**SCRIB Scribble planar cell polarity protein, Bos taurus**

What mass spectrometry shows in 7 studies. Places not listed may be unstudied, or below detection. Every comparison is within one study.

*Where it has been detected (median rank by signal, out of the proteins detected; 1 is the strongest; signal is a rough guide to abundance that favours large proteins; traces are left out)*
* arcuate nucleus; no. 1100 of 4300 (1 study)
* MDBK cells; no. 1200 of 3100 (1 study)
* MDBK cells (Bos taurus with Caprine alphaherpesvirus 1); no. 1200 of 3100 (1 study)
* testis; no. 2000 of 4400 (1 study)
* submandibular gland; no. 1700 of 3100 (1 study)
* myoblasts; no. 2200 of 4800 (1 study)
* anterior pituitary; no. 2400 of 3800 (1 study)
* kidney; no. 3200 of 5200 (1 study)

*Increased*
* conventional differentiation medium vs undifferentiated myoblasts in myoblast medium, in primary bovine myoblast lines derived from skeletal muscle and expanded in culture: 1.5-fold (n=2)